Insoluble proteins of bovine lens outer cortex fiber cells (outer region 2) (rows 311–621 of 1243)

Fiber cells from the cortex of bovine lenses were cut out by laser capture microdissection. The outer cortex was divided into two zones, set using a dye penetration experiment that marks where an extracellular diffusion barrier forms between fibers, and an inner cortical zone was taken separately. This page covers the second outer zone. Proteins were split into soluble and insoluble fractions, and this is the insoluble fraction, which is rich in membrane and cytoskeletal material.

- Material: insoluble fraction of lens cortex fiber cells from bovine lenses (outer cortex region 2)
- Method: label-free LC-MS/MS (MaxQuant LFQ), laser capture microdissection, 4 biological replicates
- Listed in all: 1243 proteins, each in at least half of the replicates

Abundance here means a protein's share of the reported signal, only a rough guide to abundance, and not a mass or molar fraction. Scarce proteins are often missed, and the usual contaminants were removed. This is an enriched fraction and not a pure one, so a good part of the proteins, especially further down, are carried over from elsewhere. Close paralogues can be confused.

311. ITGA2 Integrin alpha-2: 95 ppm
312. ASPH Aspartyl/asparaginyl beta-hydroxylase: 95 ppm
313. ANK3 Ankyrin 3: 93 ppm
314. ISOC1 Isochorismatase domain-containing protein 1: 92 ppm
315. CRYM Ketimine reductase mu-crystallin: 92 ppm
316. CRYGN Crystallin gamma N: 92 ppm
317. ST13 ST13 Hsp70 interacting protein: 92 ppm
318. ARHGAP12 Rho GTPase activating protein 12: 92 ppm
319. RTCA RNA 3'-terminal phosphate cyclase: 92 ppm
320. VAT1 Vesicle amine transport 1: 91 ppm
321. PSMB3 Proteasome subunit beta type-3: 91 ppm
322. CDC42 Cell division control protein 42 homolog: 91 ppm
323. CAP1 Adenylyl cyclase-associated protein: 91 ppm
324. RPS20 Small ribosomal subunit protein uS10: 89 ppm
325. SORD Sorbitol dehydrogenase: 89 ppm
326. PCBP2 Poly(rC) binding protein 2: 88 ppm
327. S100A10 Protein S100-A10: 88 ppm
328. VPS35 Vacuolar protein sorting-associated protein 35: 86 ppm
329. RAB10 RAB10 protein: 86 ppm
330. HSPA6 Heat shock protein family A (Hsp70) member 6: 86 ppm
331. RPS7 Small ribosomal subunit protein eS7: 85 ppm
332. RCAN2 Calcipressin-2: 85 ppm
333. PAK2 Non-specific serine/threonine protein kinase: 85 ppm
334. CYFIP1 Cytoplasmic FMR1-interacting protein: 84 ppm
335. NEXN Nexilin F-actin binding protein: 83 ppm
336. SAR1A Small COPII coat GTPase SAR1A: 83 ppm
337. PSMC6 26S proteasome regulatory subunit 10B: 82 ppm
338. SEC22B SEC22 homolog B, vesicle trafficking protein: 82 ppm
339. GNAI3 G protein subunit alpha i3: 81 ppm
340. S100A16 Protein S100-A16: 81 ppm
341. RHOG Ras homolog family member G: 81 ppm
342. DOCK5 Dedicator of cytokinesis 5: 80 ppm
343. ATP6V1A V-type proton ATPase catalytic subunit A: 80 ppm
344. CD151 CD151 antigen: 78 ppm
345. MAPRE1 Microtubule-associated protein RP/EB family member 1: 78 ppm
346. ALDOC Fructose-bisphosphate aldolase: 78 ppm
347. CPNE3 CPNE3 protein: 78 ppm
348. PSMB4 Proteasome subunit beta type-4: 78 ppm
349. PSMA6 Proteasome subunit alpha type-6: 78 ppm
350. PSMC2 26S proteasome regulatory subunit 7: 77 ppm
351. MTPN Myotrophin: 77 ppm
352. EIF3L Eukaryotic translation initiation factor 3 subunit L: 76 ppm
353. UBE2V2 Ubiquitin-conjugating enzyme E2 variant 2: 76 ppm
354. PPME1 Protein phosphatase methylesterase 1: 76 ppm
355. RAB7A Ras-related protein Rab-7a: 76 ppm
356. GSN Gelsolin: 75 ppm
357. CMTM7 CKLF-like MARVEL transmembrane domain containing 7: 75 ppm
358. UBE2D3 Ubiquitin-conjugating enzyme E2 D3: 75 ppm
359. NTPCR Cancer-related nucleoside-triphosphatase homolog: 74 ppm
360. RAB18 Ras-related protein Rab-18: 74 ppm
361. NPLOC4 NPL4 homolog, ubiquitin recognition factor: 73 ppm
362. CCDC6 Coiled-coil domain containing 6: 72 ppm
363. RPS11 Small ribosomal subunit protein uS17: 72 ppm
364. MOB1B MOB kinase activator 1B: 71 ppm
365. SLC25A3 Solute carrier family 25 member 3: 71 ppm
366. UBR4 Ubiquitin protein ligase E3 component n-recognin 4: 71 ppm
367. PSMD11 26S proteasome non-ATPase regulatory subunit 11: 71 ppm
368. PDLIM4 PDZ and LIM domain protein 4: 70 ppm
369. PSMC4 26S proteasome regulatory subunit 6B: 70 ppm
370. RDX/MSN Radixin: 69 ppm
371. UGP2 UTP--glucose-1-phosphate uridylyltransferase: 69 ppm
372. RPL4 Large ribosomal subunit protein uL4: 68 ppm
373. ATP5PO ATP synthase peripheral stalk subunit OSCP, mitochondrial: 68 ppm
374. GSPT1 G1 to S phase transition 1: 67 ppm
375. HNRNPK Heterogeneous nuclear ribonucleoprotein K: 67 ppm
376. RPS9 Small ribosomal subunit protein uS4: 67 ppm
377. ANXA4 Annexin A4: 66 ppm
378. TMED10 Transmembrane emp24 domain-containing protein 10: 66 ppm
379. PLXNA1 Plexin A1: 65 ppm
380. UPP1 Uridine phosphorylase: 65 ppm
381. OTUB1 Ubiquitin thioesterase: 64 ppm
382. MAP2K1 MAP2K1 protein: 64 ppm
383. MAPK1 Mitogen-activated protein kinase 1: 64 ppm
384. NDUFA11 NADH dehydrogenase [ubiquinone] 1 alpha subcomplex subunit 11: 63 ppm
385. JAM3 Junctional adhesion molecule 3: 63 ppm
386. RPS2 Small ribosomal subunit protein uS5: 63 ppm
387. GSTA4 Glutathione S-transferase A4: 63 ppm
388. ATP5F1B ATP synthase F(1) complex catalytic subunit beta, mitochondrial: 62 ppm
389. H1-4 H1.4 linker histone, cluster member: 62 ppm
390. RPN1 Dolichyl-diphosphooligosaccharide--protein glycosyltransferase subunit 1: 61 ppm
391. MIF Macrophage migration inhibitory factor: 61 ppm
392. GNL1 G protein nucleolar 1 (putative): 60 ppm
393. FAM98A Family with sequence similarity 98 member A: 60 ppm
394. CPD Carboxypeptidase D: 59 ppm
395. MLEC MLEC protein: 59 ppm
396. RPS16 Small ribosomal subunit protein uS9: 59 ppm
397. VAPB Vesicle-associated membrane protein-associated protein B: 59 ppm
398. AP2M1 AP-2 complex subunit mu: 59 ppm
399. USP14 Ubiquitin carboxyl-terminal hydrolase 14: 59 ppm
400. RAB14 Ras-related protein Rab-14: 59 ppm
401. CUL5 Cullin 5: 59 ppm
402. PPL Periplakin: 58 ppm
403. RPL3 Large ribosomal subunit protein uL3: 58 ppm
404. EDF1 Endothelial differentiation-related factor 1: 58 ppm
405. CALM Calmodulin: 58 ppm
406. DNM1L Dynamin-1-like protein: 58 ppm
407. VCPIP1 Ubiquitinyl hydrolase 1: 58 ppm
408. A0A3Q1M115 Uncharacterized protein: 58 ppm
409. KTN1 Kinectin 1: 57 ppm
410. CD9 CD9 antigen: 57 ppm, detected in 3 of 4
411. PRXL2A Peroxiredoxin-like 2A: 56 ppm
412. NDUFA4 Cytochrome c oxidase subunit NDUFA4: 56 ppm
413. ESD S-formylglutathione hydrolase: 56 ppm
414. TMEM40 Transmembrane protein 40: 56 ppm
415. GNAS Guanine nucleotide-binding protein G(s) subunit alpha isoforms short: 55 ppm
416. GNG5 Guanine nucleotide-binding protein G(I)/G(S)/G(O) subunit gamma-5: 55 ppm
417. PSMA4 Proteasome subunit alpha type-4: 55 ppm
418. TBCD Tubulin-specific chaperone D: 55 ppm
419. CHMP4B CHMP4B protein: 55 ppm
420. TM7SF2 Delta(14)-sterol reductase TM7SF2: 55 ppm
421. PGM1 Phosphoglucomutase-1: 55 ppm
422. EIF3E Eukaryotic translation initiation factor 3 subunit E: 55 ppm
423. RPS14 Uncharacterized protein: 55 ppm
424. HBS1L HBS1-like protein: 54 ppm
425. CAV1 Caveolin-1: 54 ppm
426. EIF3D Eukaryotic translation initiation factor 3 subunit D: 54 ppm
427. EIF2S1 Eukaryotic translation initiation factor 2 subunit 1: 54 ppm
428. YWHAB 14-3-3 protein beta/alpha: 54 ppm
429. GNG10 Guanine nucleotide-binding protein subunit gamma: 54 ppm
430. DNM2 Dynamin-2: 54 ppm
431. H2BC11 Histone H2B: 53 ppm, detected in 3 of 4
432. COPA Coatomer subunit alpha: 53 ppm
433. PRDX4 Peroxiredoxin-4: 53 ppm
434. KIAA1217 KIAA1217: 53 ppm
435. ATP5F1C ATP synthase F(1) complex subunit gamma, mitochondrial: 53 ppm
436. MGST3 Glutathione S-transferase 3, mitochondrial: 52 ppm
437. PRPS1 Ribose-phosphate pyrophosphokinase 1: 52 ppm
438. ATP6V1E1 V-type proton ATPase subunit E 1: 52 ppm
439. PTPRA Receptor-type tyrosine-protein phosphatase alpha: 51 ppm
440. HADHA Enoyl-CoA hydratase: 51 ppm
441. ADSS1 Adenylosuccinate synthetase isozyme 1: 51 ppm
442. RPS13 Small ribosomal subunit protein uS15: 51 ppm
443. AP2B1 AP-1 complex subunit beta-1: 51 ppm
444. RPS3A Small ribosomal subunit protein eS1: 50 ppm
445. XPO1 Exportin 1: 50 ppm
446. RPL7 Large ribosomal subunit protein uL30: 50 ppm
447. UBE2M NEDD8-conjugating enzyme Ubc12: 49 ppm
448. TPT1 Translationally-controlled tumor protein: 49 ppm
449. PSMB7 Proteasome subunit beta type-7: 49 ppm
450. SNX2 Sorting nexin-2: 49 ppm
451. ERICH5 Glutamate-rich protein 5: 49 ppm
452. S100A14 Protein S100-A14: 48 ppm
453. PSMD3 26S proteasome non-ATPase regulatory subunit 3: 48 ppm
454. RSU1 Ras suppressor protein 1: 48 ppm
455. RPL6 Large ribosomal subunit protein eL6: 47 ppm
456. SLC2A1 Solute carrier family 2, facilitated glucose transporter member 1: 47 ppm
457. COPS2 COP9 signalosome complex subunit 2: 47 ppm
458. OLA1 Obg-like ATPase 1: 47 ppm
459. RAB5A Ras-related protein Rab-5A: 47 ppm
460. RPL23 Large ribosomal subunit protein uL14: 47 ppm
461. RACK1 Small ribosomal subunit protein RACK1: 46 ppm
462. VAT1L Vesicle amine transport 1 like: 45 ppm
463. RPL11 Large ribosomal subunit protein uL5: 45 ppm
464. CACYBP Calcyclin-binding protein: 45 ppm
465. PLXNB2 Plexin B2: 45 ppm
466. FUNDC2 FUN14 domain-containing protein 2: 44 ppm, detected in 3 of 4
467. SPR Sepiapterin reductase: 44 ppm
468. REEP5 Receptor expression-enhancing protein 5: 44 ppm
469. KPNA4 Importin subunit alpha: 44 ppm
470. KBTBD11 Kelch repeat and BTB domain containing 11: 44 ppm, detected in 3 of 4
471. PDIA3 Protein disulfide-isomerase A3: 44 ppm
472. PSMA5 Proteasome subunit alpha type-5: 44 ppm
473. EIF4H Eukaryotic translation initiation factor 4H: 43 ppm
474. EIF2S3 Eukaryotic translation initiation factor 2 subunit 3: 43 ppm
475. PGRMC2 Progesterone receptor membrane component 2: 43 ppm
476. SH3GLB2 Endophilin-B2: 43 ppm
477. RPS15A Small ribosomal subunit protein uS8: 43 ppm
478. HNRNPH3 Heterogeneous nuclear ribonucleoprotein H3: 42 ppm
479. MACF1 Microtubule actin crosslinking factor 1: 42 ppm
480. PSMD1 26S proteasome non-ATPase regulatory subunit 1: 42 ppm
481. RPS5 Small ribosomal subunit protein uS7: 42 ppm
482. DSP Desmoplakin: 42 ppm
483. RAB11FIP1 RAB11 family interacting protein 1: 42 ppm
484. PSMA3 Proteasome subunit alpha type-3: 41 ppm
485. SNX5 Sorting nexin-5: 41 ppm
486. HSD17B12 LOC789567 protein: 41 ppm
487. SCFD1 Sec1 family domain containing 1: 41 ppm
488. ADSL Adenylosuccinate lyase: 41 ppm
489. PSMC3 Proteasome 26S subunit, ATPase 3: 41 ppm
490. AP2A2 AP-2 complex subunit alpha-2: 41 ppm
491. HIP1 Huntingtin interacting protein 1: 41 ppm
492. RPL12 Large ribosomal subunit protein uL11: 41 ppm
493. YBX1 Y-box-binding protein 1: 41 ppm
494. CYRIB CYFIP-related Rac1 interactor B: 41 ppm
495. ANXA9 Annexin A9: 41 ppm, detected in 3 of 4
496. UFC1 Ubiquitin-fold modifier-conjugating enzyme 1: 40 ppm
497. PIN1 Peptidyl-prolyl cis-trans isomerase NIMA-interacting 1: 40 ppm
498. TJP1 Tight junction protein 1: 40 ppm
499. SCRN1 Secernin-1: 39 ppm
500. PRKAR1A cAMP-dependent protein kinase type I-alpha regulatory subunit: 39 ppm
501. CALD1 Non-muscle caldesmon: 39 ppm
502. SUGT1 Protein SGT1 homolog: 38 ppm
503. CAPS Calcyphosin: 38 ppm
504. RPS6 Small ribosomal subunit protein eS6: 38 ppm
505. LOC538688 Beta/gamma crystallin 'Greek key' domain-containing protein: 38 ppm
506. SEPTIN7 Septin-7: 38 ppm
507. EIF2S2 Eukaryotic translation initiation factor 2 subunit 2: 38 ppm
508. FARSB Phenylalanyl-tRNA synthetase beta subunit: 38 ppm
509. EIF1 Eukaryotic translation initiation factor 1: 37 ppm
510. EIF3C Eukaryotic translation initiation factor 3 subunit C: 37 ppm
511. CHMP6 Charged multivesicular body protein 6: 37 ppm
512. RAB21 Ras-related protein Rab-21: 37 ppm
513. SLC3A2 SLC3A2 protein: 37 ppm
514. CBR1 Carbonyl reductase [NADPH] 1: 37 ppm
515. SNAP23 Synaptosomal-associated protein: 37 ppm
516. RUFY3 RUN and FYVE domain containing 3: 36 ppm
517. PRAF2 PRA1 family protein 2: 36 ppm
518. FARSA Phenylalanine--tRNA ligase: 36 ppm
519. ENO3 Beta-enolase: 36 ppm, detected in 3 of 4
520. GOT2 Aspartate aminotransferase, mitochondrial: 36 ppm
521. GNAQ G protein subunit alpha q: 36 ppm
522. MAP1B Microtubule associated protein 1B: 36 ppm
523. UBA6 Ubiquitin like modifier activating enzyme 6: 36 ppm
524. MDH2 Malate dehydrogenase, mitochondrial: 35 ppm
525. HP1BP3 Heterochromatin protein 1-binding protein 3: 35 ppm
526. ZBTB26 Zinc finger and BTB domain containing 26: 35 ppm, detected in 3 of 4
527. CD47 Leukocyte surface antigen CD47: 35 ppm
528. YWHAQ 14-3-3 protein theta: 35 ppm
529. NXN Nucleoredoxin: 34 ppm
530. COPS6 COP9 signalosome complex subunit 6: 34 ppm
531. COX4I1 Cytochrome c oxidase subunit 4 isoform 1, mitochondrial: 34 ppm
532. PYCR1/PYCR2 Pyrroline-5-carboxylate reductase 1, mitochondrial: 34 ppm
533. DNAJB6 DnaJ homolog subfamily B member 6: 34 ppm
534. SERPINH1 Serpin H1: 34 ppm, detected in 3 of 4
535. CAPN2 Calpain-2 catalytic subunit: 34 ppm
536. TAGLN2 Transgelin-2: 34 ppm
537. PDLIM5 PDZ and LIM domain 5: 34 ppm
538. PSMD6 26S proteasome non-ATPase regulatory subunit 6: 33 ppm
539. ALDH9A1 4-trimethylaminobutyraldehyde dehydrogenase: 33 ppm
540. EIF4A1 Eukaryotic initiation factor 4A-I: 33 ppm
541. DYNLL1 Dynein light chain 1, cytoplasmic: 33 ppm
542. EIF5A Eukaryotic translation initiation factor 5A-1: 33 ppm
543. PSMD13 26S proteasome non-ATPase regulatory subunit 13: 32 ppm
544. RAP2C Ras-related protein Rap-2c: 32 ppm
545. PSMD8 26S proteasome non-ATPase regulatory subunit 8: 32 ppm
546. CAST Calpain inhibitor: 32 ppm
547. EPHA2 Receptor protein-tyrosine kinase: 31 ppm
548. GET3 ATPase GET3: 31 ppm
549. ATP5MF ATP synthase F(0) complex subunit f, mitochondrial: 31 ppm
550. ARF3/ARF1 ADP-ribosylation factor 3: 31 ppm
551. RPS8 Small ribosomal subunit protein eS8: 31 ppm
552. NCKAP1 NCK associated protein 1: 31 ppm
553. PTPA Serine/threonine-protein phosphatase 2A activator: 30 ppm
554. ABHD12 Lysophosphatidylserine lipase ABHD12: 30 ppm
555. RAB2B RAB2B, member RAS oncogene family: 30 ppm
556. RPL28 Large ribosomal subunit protein eL28: 30 ppm
557. ATP2A2 Calcium-transporting ATPase: 30 ppm
558. RPL10A Large ribosomal subunit protein uL1: 29 ppm
559. COPG1 Coatomer subunit gamma-1: 29 ppm
560. MT-CO2 Cytochrome c oxidase subunit 2: 29 ppm
561. RUFY1 Uncharacterized protein: 29 ppm
562. PSMD5 26S proteasome non-ATPase regulatory subunit 5: 29 ppm
563. RPL7A Large ribosomal subunit protein eL8: 29 ppm
564. SLC25A11 Mitochondrial 2-oxoglutarate/malate carrier protein: 29 ppm
565. COPS4 COP9 signalosome complex subunit 4: 29 ppm
566. PGD 6-phosphogluconate dehydrogenase, decarboxylating: 29 ppm
567. ELMO1 Engulfment and cell motility 1: 29 ppm
568. SH3GLB1 Endophilin-B1: 28 ppm
569. ABCF1 ATP binding cassette subfamily F member 1: 28 ppm
570. FKBP1A Peptidyl-prolyl cis-trans isomerase FKBP1A: 28 ppm
571. RPL13 Large ribosomal subunit protein eL13: 28 ppm
572. OSBP2 Oxysterol-binding protein: 28 ppm, detected in 3 of 4
573. HNRNPH2/HNRNPF Heterogeneous nuclear ribonucleoprotein H2: 28 ppm
574. TOM1 Target of myb1 membrane trafficking protein: 28 ppm
575. NUTF2 Nuclear transport factor 2: 28 ppm
576. TMED7 TMED7 protein: 28 ppm, detected in 3 of 4
577. NUDT16L1 Nudix (Nucleoside diphosphate linked moiety X)-type motif 16-like 1: 27 ppm
578. AHCY Adenosylhomocysteinase: 27 ppm
579. DBNL Drebrin-like protein: 27 ppm
580. CISD1 CDGSH iron-sulfur domain-containing protein 1: 26 ppm
581. CADM3 Cell adhesion molecule 3: 26 ppm
582. RPLP0 60S acidic ribosomal protein P0: 26 ppm
583. RAP1A/RAP1B Ras-related protein Rap-1A: 26 ppm
584. STK39 Non-specific serine/threonine protein kinase: 26 ppm
585. VMA22 Vacuolar ATPase assembly protein VMA22: 26 ppm
586. ARL2 ADP-ribosylation factor-like protein 2: 26 ppm
587. TNPO2 Transportin 2: 26 ppm
588. CD58 CD58 molecule: 26 ppm, detected in 3 of 4
589. GALM Galactose mutarotase: 25 ppm
590. HADHB Trifunctional enzyme subunit beta, mitochondrial: 25 ppm
591. HNRNPA2B1 Heterogeneous nuclear ribonucleoproteins A2/B1: 25 ppm
592. PGLS 6-phosphogluconolactonase: 25 ppm
593. CAPNS1 Calpain small subunit 1: 25 ppm
594. PRPSAP1 Phosphoribosyl pyrophosphate synthase-associated protein 1: 25 ppm
595. PSMD7 26S proteasome non-ATPase regulatory subunit 7: 25 ppm
596. PPID Peptidyl-prolyl cis-trans isomerase D: 25 ppm
597. ACAT1 Acetyl-CoA acetyltransferase, mitochondrial: 25 ppm
598. SNTB1 Syntrophin beta 1: 25 ppm, detected in 3 of 4
599. MYH10 Myosin-10: 24 ppm
600. PLEKHF1 PLEKHF1 protein: 24 ppm
601. SURF4 Surfeit locus protein 4: 24 ppm
602. RDH16 Retinol dehydrogenase 16 (all-trans): 24 ppm, detected in 3 of 4
603. STX12 STX12 protein: 24 ppm
604. NMD3 60S ribosomal export protein NMD3: 24 ppm, detected in 3 of 4
605. RPS17 Small ribosomal subunit protein eS17: 24 ppm, detected in 3 of 4
606. PNP Purine nucleoside phosphorylase: 24 ppm
607. PSMB6 Proteasome subunit beta type-6: 24 ppm
608. RAB35 RAB35 protein: 23 ppm
609. UQCRC2 Cytochrome b-c1 complex subunit 2, mitochondrial: 23 ppm
610. RPL8 Large ribosomal subunit protein uL2: 23 ppm
611. RPL9 Large ribosomal subunit protein uL6: 23 ppm, detected in 3 of 4
612. DPYSL3 DPYSL3 protein: 23 ppm
613. STX7 Syntaxin-7: 23 ppm
614. UBXN6 UBX domain-containing protein 6: 23 ppm
615. INF2 Uncharacterized protein: 23 ppm
616. TMED9 Transmembrane emp24 domain-containing protein 9: 22 ppm
617. GALK1 Galactokinase: 22 ppm
618. CKAP4 Cytoskeleton associated protein 4: 22 ppm
619. RPS26 Small ribosomal subunit protein eS26: 22 ppm
620. H1-0 Histone H1.0: 22 ppm, detected in 3 of 4
621. NACA Nascent polypeptide-associated complex subunit alpha: 22 ppm